**SPON1 (Spondin-1), Homo sapiens [Q9HCB6]**

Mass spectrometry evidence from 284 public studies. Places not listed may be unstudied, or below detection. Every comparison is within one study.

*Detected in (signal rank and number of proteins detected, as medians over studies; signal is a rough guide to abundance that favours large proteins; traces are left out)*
* inner limiting membrane  no. 18 of 670 (1 study)
* epiretinal membrane  no. 35 of 1200 (1 study)
* NIH:OVCAR-3 cells  no. 240 of 4900 (1 study)
* PEO1 cells  no. 290 of 6300 (1 study)
* aqueous humor  no. 100 of 700 (7 studies, 83 to 140)
* vitreous humor  no. 100 of 600 (4 studies, 68 to 230)
* kidney perfusate  no. 77 of 310 (1 study)
* urinary bladder  no. 400 of 4600 (1 study)
* midbrain organoids  no. 560 of 6300 (1 study)
* follicular fluid  no. 180 of 590 (2 studies, 130 to 230)
* ovarian tumor  no. 710 of 7300 (3 studies, 620 to 1200)
* ovarian carcinoma  no. 560 of 4400 (1 study)
* 3D bone model  no. 500 of 3300 (1 study)
* choroid plexus organoids  no. 730 of 6300 (1 study)
* amniotic fluid  no. 390 of 1700 (2 studies, 290 to 480)
* OVCAR-3 cells  no. 820 of 7300 (3 studies, 560 to 3600)
* cerebrospinal fluid  no. 310 of 870 (21 studies, middle half 290 to 340)
* OVSAHO cells  no. 760 of 5000 (1 study)
* mitral valve  no. 480 of 1900 (2 studies, 310 to 660)
* lens capsule  no. 310 of 700 (2 studies, 290 to 320)
* renal proximal tubular epithelial cells  no. 1000 of 7500 (1 study)
* pancreatic tumor stroma  no. 580 of 1900 (1 study)
* iris  no. 710 of 2800 (1 study)
* aortic valve  no. 840 of 3800 (1 study)
* IGROV1 cells  no. 980 of 5200 (1 study)
* stem cell-derived cardiomyocyte aggregates  no. 910 of 4000 (1 study)
* umbilical artery  no. 330 of 500 (1 study)
* endometrium  no. 960 of 4000 (1 study)
* renal proximal tubular epithelial cells (Homo sapiens with BK polyomavirus)  no. 1400 of 7500 (1 study)
* fibroblastic foci  no. 720 of 2000 (2 studies, 600 to 840)
* thoracic aorta  no. 1400 of 6800 (1 study)
* lung  no. 1200 of 4600 (6 studies, 870 to 4800)
* left ventricle myocardium  no. 930 of 2800 (1 study)
* iPSC-derived cardioids  no. 1200 of 4600 (1 study)
* drain fluid  no. 690 of 1500 (1 study)
* KM12C cells  no. 1500 of 6800 (1 study)
* nucleus pulposus  no. 520 of 830 (1 study)
* CaOV3 cells  no. 1300 of 5000 (1 study)
* RPTEC/TERT1 cells  no. 1100 of 3300 (2 studies, 690 to 1400)
* surgical drain fluid  no. 770 of 1700 (1 study)
* KURAMOCHI cells  no. 1300 of 5100 (1 study)
* anus  no. 960 of 2600 (1 study)
* subcutaneous adipose tissue  no. 1300 of 4800 (2 studies, 1100 to 1600)
* right atrium  no. 1400 of 5200 (2 studies, 1300 to 1600)
* blood serum  no. 720 of 1300 (1 study)
* heart  no. 1300 of 4200 (3 studies, 640 to 1900)
* dermal interstitial fluid  no. 720 of 1300 (1 study)
* adipocytes  no. 1300 of 3700 (2 studies, 1000 to 1500)
* pancreatic tumor  no. 1500 of 5100 (4 studies, 1300 to 1700)
* epithelium overlying fibroblastic foci  no. 1100 of 2500 (1 study)
* cerebral organoids  no. 1700 of 6100 (3 studies, 950 to 2800)
* iPSC-derived dopaminergic neurons  no. 2000 of 8800 (1 study)
* iPSC-derived midbrain dopaminergic neurons  no. 1800 of 6800 (2 studies, 1700 to 1900)
* low-grade serous ovarian cancer cells  no. 1300 of 3400 (1 study)
* lymph node perfusate  no. 840 of 1500 (1 study)
* colorectal tumor  no. 2200 of 10000 (1 study)
* iPSC-derived neural cells  no. 2100 of 8300 (1 study)
* tumor  no. 1800 of 6200 (1 study)
* olfactory mucosa  no. 1400 of 3300 (1 study)
* pancreatic stroma  no. 1100 of 2000 (1 study)
* differentiated neural progenitor cells  no. 1900 of 5900 (1 study)
* sonicate fluid  no. 1300 of 2700 (1 study)
* skin  no. 1500 of 3700 (7 studies, 700 to 3100)
* meninges  no. 1300 of 2800 (2 studies, 1100 to 1500)
* nasal mucosa  no. 1600 of 4000 (1 study)
* left atrium  no. 1800 of 5300 (1 study)
* interventricular septum  no. 1900 of 5400 (1 study)
* colon  no. 1700 of 4400 (6 studies, 980 to 2600)
* right atrial appendage  no. 1600 of 3900 (1 study)
* medulloblastoma tumor  no. 2300 of 8300 (1 study)
* ovary  no. 1200 of 2300 (1 study)
* low-grade serous ovarian carcinoma cell lines  no. 1900 of 5500 (1 study)
* dentate gyrus  no. 1800 of 4900 (1 study)
* infrarenal aorta  no. 1300 of 2300 (1 study)
* Merkel cell carcinoma xenograft tumor (Homo sapiens with Mus musculus)  no. 2800 of 11000 (1 study)
* kidney tubulointerstitium  no. 2200 of 6800 (1 study)
* colon submucosa/wall  no. 1500 of 3000 (1 study)
* AsPC-1 cells  no. 1900 of 4600 (2 studies, 1100 to 2700)
* kidney tubules  no. 2000 of 5000 (1 study)
* breast  no. 1900 of 4200 (4 studies, 1200 to 2000)
* heart left ventricle  no. 2100 of 5500 (3 studies, 2100 to 2500)
* colon mucosa  no. 1800 of 3700 (4 studies, 1600 to 1900)
* craniopharyngioma  no. 2100 of 5300 (1 study)
* synovial membrane  no. 2400 of 7000 (1 study)
* trigeminal ganglion  no. 1400 of 2300 (1 study)
* uterine fluid  no. 1400 of 2400 (1 study)
* skull  no. 1700 of 3300 (1 study)
* femoral artery  no. 1800 of 3600 (1 study)
* RMG-1 cells  no. 1500 of 2500 (1 study)
* olfactory bulb  no. 1800 of 3300 (1 study)
* ileum  no. 1800 of 3500 (1 study)
* colon goblet cells  no. 2500 of 6800 (1 study)
* kidney cortex  no. 2400 of 6200 (1 study)
* hippocampal graft (Homo sapiens with Mus musculus)  no. 2700 of 7600 (1 study)
* left atrial appendage  no. 1500 of 2200 (1 study)
* bile  no. 1400 of 2000 (2 studies, 1400 to 1500)
* dermal fibroblasts  no. 2400 of 5800 (2 studies, 1500 to 3300)
* bile duct  no. 2200 of 4600 (1 study)
* Ishikawa cells  no. 2300 of 5400 (2 studies, 1300 to 3400)
* pancreas  no. 2500 of 6200 (3 studies, 1800 to 3800)
* exocrine pancreas parenchyma  no. 2500 of 5900 (1 study)
* Caco-2 cells (Homo sapiens with Severe acute respiratory syndrome coronavirus 2)  no. 2600 of 6100 (2 studies, 2000 to 3200)
* pleura  no. 2500 of 5500 (1 study)
* cortical organoids  no. 2500 of 5500 (2 studies, 1700 to 3400)
* SW1990 cells  no. 2900 of 7000 (1 study)
* prostate  no. 2400 of 4700 (2 studies, 1200 to 3500)
* prefrontal cortex  no. 3200 of 8500 (1 study)
* jejunal mucosa  no. 2800 of 6400 (1 study)
* left ventricle  no. 2500 of 5000 (5 studies, 2300 to 3000)
* WI-38 cells  no. 1800 of 2500 (1 study)
* iPSC-derived astrocytes  no. 2700 of 6100 (2 studies, 2500 to 2900)
* LS174T cells  no. 2100 of 3500 (1 study)
* kidney  no. 2400 of 4500 (3 studies, 2000 to 3000)
* anterior lens capsule  no. 2600 of 5500 (1 study)
* breast tumor  no. 2500 of 4800 (2 studies, 1700 to 3200)
* myocardium  no. 1900 of 2800 (1 study)
* hippocampus  no. 2300 of 4200 (3 studies, 2300 to 2600)
* teratoma  no. 2100 of 3400 (1 study)
* diffuse intrinsic pontine glioma cells  no. 2400 of 4100 (1 study)
* substantia nigra  no. 2700 of 5000 (2 studies, 2200 to 3100)
* JHOC-5 cells  no. 3100 of 6900 (2 studies, 3100 to 3200)
* coronary artery smooth muscle cells  no. 2200 of 3400 (1 study)
* transplanted colon organoids  no. 3100 of 6700 (1 study)
* KM12SM cells  no. 3100 of 6700 (1 study)
* Caco-2 cells  no. 2900 of 5800 (2 studies, 2400 to 3300)
* carotid atherosclerotic plaque  no. 2500 of 4400 (1 study)
* CA1 region of hippocampus  no. 2800 of 5300 (1 study)
* SW1463 cells  no. 3500 of 8600 (1 study)
* liver  no. 2800 of 5200 (8 studies, middle half 1900 to 3200)
* occipital artery  no. 2600 of 4200 (1 study)
* temporal artery  no. 2600 of 4200 (1 study)
* iPSC-derived midbrain progenitor cells  no. 3200 of 6700 (1 study)
* medulloblastoma  no. 3500 of 7700 (2 studies, 2300 to 4800)
* cerebral cortex  no. 3200 of 6100 (2 studies, 2500 to 3800)
* white matter  no. 3400 of 6900 (1 study)
* kidney organoids  no. 2400 of 3500 (1 study)
* entorhinal cortex  no. 2800 of 4800 (1 study)
* brainstem  no. 2700 of 4000 (1 study)
* melanoma  no. 3400 of 6100 (2 studies, 3300 to 3400)
* rectal cancer  no. 2700 of 4000 (1 study)
* embryoid bodies  no. 3000 of 4700 (1 study)
* perirhinal cortex  no. 3200 of 4900 (1 study)
* HEK293T cells  no. 4300 of 8900 (2 studies, 3700 to 5000)
* temporal cortex  no. 3400 of 5300 (1 study)
* D283 Med cells  no. 4600 of 9600 (1 study)
* brain  no. 3600 of 5700 (2 studies, 3400 to 3800)
* esophagus  no. 3700 of 6000 (1 study)
* QBI-293 cells  no. 4300 of 7000 (1 study)
* pancreatic neuroendocrine neoplasm  no. 4300 of 7000 (1 study)
* Calu-3 cells  no. 4400 of 7400 (1 study)
* Calu-3 cells (Homo sapiens with Severe acute respiratory syndrome coronavirus 2)  no. 4500 of 7400 (1 study)
* lung tumor  no. 4300 of 6600 (3 studies, 1600 to 4600)
* colorectal adenoma  no. 4300 of 6300 (2 studies, 3500 to 5000)
* cardiac organoids  no. 4400 of 6600 (1 study)
* iPSC-derived cardiomyocytes  no. 5200 of 8800 (2 studies, 3200 to 7100)
* colon organoids  no. 5000 of 7500 (1 study)
* head and neck squamous cell carcinoma tumor  no. 5800 of 9200 (1 study)
* induced pluripotent stem cells  no. 5900 of 8700 (2 studies, 5200 to 6600)
* LS180 cells  no. 7300 of 11000 (1 study)

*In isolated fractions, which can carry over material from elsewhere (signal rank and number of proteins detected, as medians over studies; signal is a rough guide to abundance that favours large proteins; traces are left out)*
* AsPC-1 cells, culture medium  no. 19 of 1300 (1 study)
* cerebral organoids, extracellular vesicles  no. 38 of 1300 (1 study)
* LoVo cells, culture medium  no. 63 of 2100 (1 study)
* Kelly cells, culture medium  no. 45 of 690 (1 study)
* LoVo cells, extracellular vesicles  no. 110 of 2000 (1 study)
* adipose-derived mesenchymal stromal cells, culture medium  no. 210 of 3700 (2 studies, 99 to 310)
* colorectal cancer organoids, culture medium  no. 220 of 3700 (1 study)
* aorta, heparin cation exchange peak  no. 160 of 1900 (1 study)
* aqueous humor, depleted of abundant proteins  no. 96 of 530 (1 study)
* vitreous humor, depleted of abundant proteins  no. 62 of 210 (1 study)
* HEK293 cells, culture medium  no. 170 of 1300 (1 study)
* KM12L4a cells, culture medium  no. 260 of 2700 (1 study)
* iPSC-derived cardiomyocytes, culture medium  no. 200 of 1500 (1 study)
* blood vessel organoids, secretome  no. 120 of 510 (1 study)
* mesenchymal stromal cells, extracellular vesicles  no. 240 of 2200 (1 study)
* cerebrospinal fluid, bead-enriched fraction  no. 160 of 880 (1 study)
* HEK293T cells, culture medium  no. 240 of 1600 (1 study)
* LAPC-4 cells, extracellular vesicles  no. 450 of 5600 (1 study)
* Caco-2 cells, culture medium  no. 280 of 2100 (2 studies, 120 to 450)
* NB-19 cells, culture medium  no. 170 of 750 (1 study)
* cerebrospinal fluid, extracellular vesicles  no. 230 of 1300 (1 study)
* amniotic fluid, depleted of abundant proteins (Homo sapiens with Human cytomegalovirus)  no. 210 of 960 (1 study)
* kidney machine perfusate, depleted of abundant proteins  no. 170 of 600 (1 study)
* spinal microtissues, culture medium  no. 230 of 830 (1 study)
* aorta, anion exchange late peak  no. 340 of 1700 (1 study)
* HEK293T cells, extracellular vesicles  no. 540 of 3400 (2 studies, 460 to 620)
* T128 cells, cell surface  no. 540 of 2800 (1 study)
* iPSC-derived astrocytes, culture medium  no. 580 of 3100 (1 study)
* kidney organoids, extracellular matrix  no. 620 of 3500 (1 study)
* blood plasma, depleted of abundant proteins  no. 630 of 3000 (3 studies, 450 to 1100)
* aorta, whole extract  no. 520 of 2000 (1 study)
* stem cells from human exfoliated deciduous teeth, culture medium  no. 610 of 2100 (1 study)

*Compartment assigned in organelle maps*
* cytosol (UniProt gives secreted and extracellular space)  SGBS adipocytes, SGBS preadipocytes

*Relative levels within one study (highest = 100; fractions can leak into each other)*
* ovary cancer cell lines 100, endometrium cancer cell lines 12, bone cancer cell lines 4, pancreas cancer cell lines 4, down to thyroid cancer cells 2
* HCC1569 cells 100, HCC1187 cells 51, HCC70 cells 45, SK-BR-3 cells 33, down to LCC2 cells 23
* fibroblastic foci 100, mature scar 26, lung alveoli 16
* white adipose tissue 100, adipocytes 42, stromal vascular fraction 31
* AsPC-1 cells 100, SW1990 cells 85
* NIH:OVCAR-3 cells 100, OVSAHO cells 35, IGROV1 cells 26, CaOV3 cells 21, down to JHOC-5 cells 5

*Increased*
* cortical organoids (IDMA medium) vs undifferentiated iPSCs, in 10-week cortical organoids differentiated from human induced pluripotent stem cells vs human induced pluripotent stem cells (UCLiOO017-A-1 line): quantified only in IDMA organoid (n=3)
* conversion into adipocyte-like cells vs non-converted fibroblasts, in normal human dermal fibroblasts cultured in vitro: quantified only in Adipocyte-like (n=6)
* rosiglitazone vs solvent control, in adipocytes differentiated in culture from stromal vascular fraction cells of human subcutaneous adipose tissue: 1.8x (n=7)
* embryoid body differentiation vs undifferentiated stem cells, in embryoid bodies differentiated from human H9 embryonic stem cells vs human H9 embryonic stem cells: 1.9x (n=3)
* invasive carcinoma vs FOXJ1-negative epithelium, in laser-microdissected epithelial cells from human fallopian tube lesions and high-grade serous carcinoma: 2.6x (n=6)
* E326K GCase overexpression vs empty vector, in human Flp-In T-REx HEK293 cells inducibly expressing V5-FLAG-tagged GCase or empty vector: 1.4x (n=2)
* L444P GCase overexpression vs empty vector, in human Flp-In T-REx HEK293 cells inducibly expressing V5-FLAG-tagged GCase or empty vector: 1.4x (n=2)
* MFN2 knockout vs wild type, in human HEK293 cells: 1.7x (n=5)
* Ngn2-induced neurons (18 days) vs hiPSCs, in human hiPSC-derived Ngn2-induced neurons vs human hiPSCs: 11x (n=2)
* day 4 vs day 0 of neuronal differentiation, in H9 human embryonic stem cells differentiating into induced neurons by NGN2 induction: 2x (n=2)
* day 6 vs day 0 of neuronal differentiation, in H9 human embryonic stem cells differentiating into induced neurons by NGN2 induction: 3.3x (n=2)
* pro-fibrotic conditions (no bFGF, higher seeding density) vs control (bFGF), in decellularized extracellular matrix deposited by iPSC-derived cardiac fibroblasts: 4.9x (n=3)
* day 60 vs day 5 of maturation, wild type, in human iPSC-derived cardiomyocytes: quantified only in WT day 60 flat (n=3)
* day 60 vs day 5 of maturation, cTnC D65A mutant, in human iPSC-derived cardiomyocytes: quantified only in D65A day 60 flat (n=3)
* wheldone (1 µM, 24 h) vs DMSO, in human OVCAR3 ovarian cancer cells: 1.7x (n=3)
* rosiglitazone vs DMSO (4 days), in in vitro differentiated human SGBS adipocytes: 2.5x (n=4)
* rosiglitazone vs DMSO (8 days), in in vitro differentiated human SGBS adipocytes: 3.8x (n=3)
* 10 µM TBBPS vs DMSO (8 days), in in vitro differentiated human SGBS adipocytes: 2.1x (n=4)
* semantic dementia vs non-demented controls, in laser-microdissected grey matter of temporal cortex from human post-mortem brain: 1.5x (n=22)
* early-onset Alzheimer's disease vs age-matched cognitively unimpaired younger controls, in post-mortem middle temporal lobe grey matter from human donors: 1.5x (n=11)

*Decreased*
* adrenocortical tumour vs normal adrenal tissue, in adrenal gland tissue from children: 5.7x (n=32)
* about 26 weeks vs about 20 weeks of gestation, in albumin-depleted amniotic fluid from pregnant women: 1.9x (n=7)
* about 31-33 weeks vs about 20 weeks of gestation, in albumin-depleted amniotic fluid from pregnant women: 2x (n=7)
* myelomeningocele vs healthy fetuses, in amniotic fluid supernatant from human fetal pregnancies: 1.5x (n=18)
* term vs second trimester gestation, in extracellular vesicles isolated from human amniotic fluid: 3.6x (n=6)
* subarachnoid hemorrhage vs control, in cerebrospinal fluid from human patients: 1.6x (n=4)
* colorectal cancer tumor vs adjacent normal tissue, in colon tissue from colorectal cancer patients: 3.1x (n=45)
* colorectal adenocarcinoma vs matched benign colonic mucosa, in colorectal adenocarcinoma tissue of colorectal cancer patients vs colonic mucosa of colorectal cancer patients: 1.7x (n=15)
* HSV-1 infection 36 h vs 0 h, in human gingival fibroblasts cultured in vitro: 1.5x (n=3)
* hypoxia (1% O2, 1 week) vs normoxia (21% O2), in human HEK293 wild-type cells: quantified only in Normoxia (n=3)
* day 1 vs day 0 of neuronal differentiation, in H9 human embryonic stem cells differentiating into induced neurons by NGN2 induction: 3.4x (n=2)
* day 2 vs day 0 of neuronal differentiation, in H9 human embryonic stem cells differentiating into induced neurons by NGN2 induction: 3.9x (n=2)
* day 12 vs day 0 of neuronal differentiation, in H9 human embryonic stem cells differentiating into induced neurons by NGN2 induction: 1.5x (n=2)
* hypoxia (1% O2, 48 h) vs normoxia at day 20, in iPSC-derived kidney organoids at day 20 of differentiation: 1.6x (n=4)
* hepatocellular carcinoma tumor vs adjacent non-tumor tissue, in liver tissue from patients with hepatocellular carcinoma: 4.8x (n=124)
* liver metastasis vs normal adjacent colon mucosa, in liver tissue of patients with metastatic colorectal cancer vs colon tissue of patients with metastatic colorectal cancer: 5.1x (n=4)
* lung tumor vs normal tumor-adjacent tissue, in lung tissue of non-small cell lung cancer patients: 1.8x (n=25)
* large cell carcinoma vs adenocarcinoma, in early-stage non-small cell lung cancer tumours: 1.4x (n=22)
* large cell neuroendocrine carcinoma vs adenocarcinoma, in early-stage non-small cell lung cancer tumours: 1.6x (n=10)
* IFN-γ (24 h) vs no IFN-γ, both with negative control siRNA, in human NCI-H1944 lung adenocarcinoma cells: 1.7x (n=3)
* IFN-γ (48 h) vs no IFN-γ, both with negative control siRNA, in human NCI-H1944 lung adenocarcinoma cells: 1.6x (n=3)
* IFN-γ (24 h) vs no IFN-γ, both with PTP4A1 siRNA, in human NCI-H1944 lung adenocarcinoma cells: 2x (n=3)
* IFN-γ (48 h) vs no IFN-γ, both with PTP4A1 siRNA, in human NCI-H1944 lung adenocarcinoma cells: 2.1x (n=3)
* BCL2 inhibitor (72 h) vs DMSO, in human high-grade serous ovarian cancer cells: 2x (n=3)
* 12 h after enzymatic dissociation vs undissociated monolayer, in human induced pluripotent stem cell-derived retinal pigment epithelium monolayers: 2.2x (n=3)
* 48 h after enzymatic dissociation vs undissociated monolayer, in human induced pluripotent stem cell-derived retinal pigment epithelium monolayers: 1.8x (n=3)
* periprosthetic joint infection vs non-infectious arthroplasty failure, in sonicate fluid from arthroplasty components removed at revision surgery from people: 2.1x (n=24)
* proliferative diabetic retinopathy vs idiopathic epiretinal membrane, in vitreous humor of patients undergoing vitrectomy, depleted of abundant proteins: 2.2x (n=4)
* proliferative diabetic retinopathy vs age-related macular degeneration, in vitreous humor of patients undergoing vitrectomy, depleted of abundant proteins: 2.8x (n=3)

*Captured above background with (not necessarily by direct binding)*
* ADAR1 p110 wild-type bait vs GFP control bait, no interferon, in tagged-bait pull-downs from human Flp-In T-REx 293 cells: quantified only in p110 WT untreated (n=3)
* ADAR1 p110 wild-type bait vs GFP control bait, interferon treated, in tagged-bait pull-downs from human Flp-In T-REx 293 cells: quantified only in p110 WT IFN (n=3)

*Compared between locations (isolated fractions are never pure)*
* anion exchange late peak vs early peak, in guanidine-HCl extracts of thoracic aortic aneurysm tissue from patients: 4.3x lower (n=3)
* extracellular vesicles vs input CSF, in Homo sapiens cerebrospinal fluid: 2.3x higher (n=2, technical repeats)
* FOXJ1-positive vs FOXJ1-negative epithelium, in laser-microdissected epithelial cells from human fallopian tube lesions and high-grade serous carcinoma: 2.2x lower (n=25)
* fibroblastic focus vs adjacent alveoli, in Homo sapiens: 4.8x higher (n=6)
* fibroblastic foci vs IPF alveoli, in laser-capture microdissected formalin-fixed lung tissue from humans: 2.6x higher (n=12)
* KURAMOCHI vs OVSAHO cells, in Homo sapiens: 1.7x lower (n=6)
* KURAMOCHI vs NIHOVCAR3 cells, in Homo sapiens: 4.9x lower (n=6)
* blood vessels vs alveoli, in laser-microdissected formalin-fixed paraffin-embedded lung sections from people with idiopathic pulmonary fibrosis: 7.9x higher (n=3)
* stroma vs tumor epithelium, in Homo sapiens: 9.9x higher (n=15)
* subacromial bursa vs supraspinatus tendon, in Homo sapiens: 2.3x lower (n=7)
* whole adipose tissue vs stromal vascular fraction, in Homo sapiens: 3.3x higher (n=7)